Title: PI 18:0_22:5

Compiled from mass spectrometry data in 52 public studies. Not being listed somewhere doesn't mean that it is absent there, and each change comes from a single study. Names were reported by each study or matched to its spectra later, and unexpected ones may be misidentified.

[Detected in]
- blood plasma (Homo sapiens); 6 studies
- liver (Mus musculus); 5 studies
- blood plasma (Mus musculus); 3 studies
- left ventricle (Homo sapiens); 2 studies
- heart (Mus musculus); 2 studies
- ear skin (Mus musculus); 2 studies
- skeletal muscle (Mus musculus); 2 studies
- white adipose tissue (Mus musculus); 2 studies
- cerebellum (Mus musculus); 2 studies
- hypothalamus (Mus musculus); 2 studies
- medulla (Mus musculus); 2 studies
- olfactory bulb (Mus musculus); 2 studies
- pons (Mus musculus); 2 studies
- thalamus (Mus musculus); 2 studies
- blood plasma (Rattus norvegicus); 2 studies
- skeletal muscle (Danio rerio); 1 study
- HEK293 cells (Homo sapiens); 1 study
- K562 cells (Homo sapiens); 1 study
- tongue (Homo sapiens); 1 study
- A375 cells (Homo sapiens); 1 study
- A549 cells (Homo sapiens); 1 study
- A549 cells (Homo sapiens with Rickettsia parkeri); 1 study
- hippocampus (Homo sapiens); 1 study
- HCT116 spheroids (Homo sapiens); 1 study
- HT-29 spheroids (Homo sapiens); 1 study
- MDA-MB-231 cells (Homo sapiens); 1 study
- aortic valve (Homo sapiens); 1 study
- U2OS cells (Homo sapiens); 1 study
- subcutaneous adipocytes (Homo sapiens); 1 study
- MIA PaCa-2 cells (Homo sapiens); 1 study
- blood (Homo sapiens); 1 study
- RCC4 cells (Homo sapiens); 1 study
- dorsolateral prefrontal cortex (Homo sapiens); 1 study
- HT-1080 cells (Homo sapiens); 1 study
- glioblastoma stem cells (Homo sapiens); 1 study
- C2C12 cells (Mus musculus); 1 study
- adrenal gland (Mus musculus); 1 study
- brain (Mus musculus); 1 study
- brown adipose tissue (Mus musculus); 1 study
- eye (Mus musculus); 1 study
- kidney (Mus musculus); 1 study
- small intestine (Mus musculus); 1 study
- testis (Mus musculus); 1 study
- basal ganglia (Mus musculus); 1 study
- cerebral cortex (Mus musculus); 1 study
- hippocampus (Mus musculus); 1 study
- midbrain (Mus musculus); 1 study
- NIH-3T3 cells (Mus musculus); 1 study
- skin (Mus musculus); 1 study
- lung airways (Mus musculus); 1 study
- lung (Mus musculus); 1 study
- lung (Mus musculus with Mycobacterium tuberculosis); 1 study
- adipose tissue (Mus musculus); 1 study
- KPC cells (Mus musculus); 1 study
- heart ventricle (Mus musculus); 1 study
- liver tumor (Mus musculus); 1 study
- CD8+ T cells (Mus musculus); 1 study
- bone marrow-derived macrophages (Mus musculus); 1 study
- blood serum (Rattus norvegicus); 1 study
- gastrocnemius muscle (Rattus norvegicus); 1 study
- heart (Rattus norvegicus); 1 study
- kidney (Rattus norvegicus); 1 study
- lung (Rattus norvegicus); 1 study
- liver (Rattus norvegicus); 1 study

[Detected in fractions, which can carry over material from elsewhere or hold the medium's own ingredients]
- skeletal muscle, mitochondria (Homo sapiens); 1 study
- heart, mitochondria (Mus musculus); 1 study
- kidney cortex, mitochondria (Rattus norvegicus); 1 study

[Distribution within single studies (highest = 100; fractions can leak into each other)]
- Mus musculus: olfactory bulb 100, hypothalamus 7, pons 6, medulla 4, down to hippocampus 1

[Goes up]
- adrenal gland of 8-10 week old male C57BL/6J mice; Fads2 knockout vs wild type: 3.2x (n=3)
- plasma of female mice with experimental autoimmune encephalomyelitis; lauric acid-rich diet vs normal chow, both with vehicle: 9.3x (n=9)
- brain of 8-10 week old male C57BL/6J mice; Fads2 knockout vs wild type: 2.2x (n=3)
- brown adipose tissue of 8-10 week old male C57BL/6J mice; Fads2 knockout vs wild type: 2.4x (n=3)
- ear skin of 8-10 week old male C57BL/6J mice; Fads2 knockout vs wild type: 3.7x (n=3)
- ear skin of mice at 10 weeks of age; Spade vs wild type at 10 weeks: 1.8x (n=3)
- eye of 8-10 week old male C57BL/6J mice; Fads2 knockout vs wild type: 2.9x (n=3)
- human HCT 116 colon carcinoma cells; outer layer of 3D spheroid vs 2D monolayer: 1.7x (n=4)
- human HCT 116 colorectal cancer spheroids; cerulenin (IC50, 48 h) vs control: 1.5x (n=5)
- kidney of 8-10 week old male C57BL/6J mice; Fads2 knockout vs wild type: 3.6x (n=3)
- liver of 8-10 week old male C57BL/6J mice; Fads2 knockout vs wild type: 3.7x (n=3)
- liver of 6-week-old male C57BL/6J mice; Scd1-defective (Scd1 ab-2J) vs wild type: 2.6x (n=5)
- lung of adult female BALB/c mice; 4 weeks after Mycobacterium tuberculosis infection vs uninfected: 1.8x (n=6)
- lung of adult female BALB/c mice; 12 weeks after Mycobacterium tuberculosis infection vs uninfected: 1.8x (n=5)
- mouse NIH-3T3 fibroblasts; valinomycin (6 h) vs DMSO vehicle: 2.5x (n=3)
- mouse NIH-3T3 fibroblasts; mitomycin C (24 h) vs DMSO vehicle: 1.5x (n=3)
- mouse NIH-3T3 fibroblasts; valinomycin (24 h) vs DMSO vehicle: 4.7x (n=3)
- mouse NIH-3T3 fibroblasts; thapsigargin (24 h) vs DMSO vehicle: 1.8x (n=3); this study has 4 more such comparisons
- skeletal muscle of 8-10 week old male C57BL/6J mice; Fads2 knockout vs wild type: 2x (n=3)
- hind leg skeletal muscle of 6-week-old male C57BL/6J mice; Scd1-defective (Scd1 ab-2J) vs wild type: 1.8x (n=5)
- skin of 6-week-old male C57BL/6J mice; Scd1-defective (Scd1 ab-2J) vs wild type: 2x (n=5)
- small intestine of 8-10 week old male C57BL/6J mice; Fads2 knockout vs wild type: 4.4x (n=3)
- differentiated human subcutaneous adipocytes from cultured primary preadipocytes; GNB1 siRNA knockdown vs negative control siRNA: 2.1x (n=3)
- white adipose tissue of 8-10 week old male C57BL/6J mice; Fads2 knockout vs wild type: 2.7x (n=3)
- white abdominal fat of 6-week-old male C57BL/6J mice; Scd1-defective (Scd1 ab-2J) vs wild type: 3x (n=5)

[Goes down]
- blood plasma of adult male F344 rats; 8 weeks of endurance treadmill training vs 8 weeks sedentary control: 1.6x (n=5)
- blood plasma of rats fed a high-fat diet vs blood plasma of rats fed a low-fat control diet; high-fat diet vs low-fat control diet, before meal: 1.6x (n=10)
- blood plasma of rats fed a high-fat diet vs blood plasma of rats fed a low-fat control diet; high-fat diet vs low-fat control diet, after meal: 2.1x (n=10)
- blood plasma of 26-week-old female mice; alkylglycerol diet vs standard chow, in non-transgenic mice: 1.6x (n=11)
- blood plasma of adult male FVB/NJ mice; streptozotocin-induced diabetes (16 weeks) vs non-diabetic vehicle: 2.7x (n=6)
- cerebellum of male and female C57BL/6NCrl mice; 16 weeks vs 3 weeks old: 1.8x (n=16)
- cerebral cortex of male and female C57BL/6NCrl mice; 16 weeks vs 3 weeks old: 2.9x (n=16)
- liver of adult male F344 rats; 8 weeks of endurance training vs sedentary control: 1.6x (n=5)
- human MDA-MB-231 breast cancer cells; Zeb1 stable knockdown vs shCtrl control: 2.7x (n=9)
- primary human subcutaneous white preadipocytes expanded in culture and differentiated into adipocytes; 3 days after induction of differentiation vs preadipocytes: 1.9x (n=3)
- postmortem superior parietal white matter of human brain; FTD with GRN mutation vs controls: 1.7x (n=6)
- testis of 8-10 week old male C57BL/6J mice; Fads2 knockout vs wild type: 44x (n=3)